**Flavobacterium johnsoniae Fjoh_0729 4-hydroxyphenylpyruvate dioxygenase**

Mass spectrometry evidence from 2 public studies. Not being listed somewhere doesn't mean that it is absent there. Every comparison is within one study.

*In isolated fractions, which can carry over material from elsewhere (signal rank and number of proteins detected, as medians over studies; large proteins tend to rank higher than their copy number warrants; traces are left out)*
* cultured cells, soluble fraction — #57 of 2400 (1 study)
* cultured cells, culture medium — #93 of 1200 (1 study)
* cultured cells, membranes — #370 of 1700 (2 studies, 290 to 450)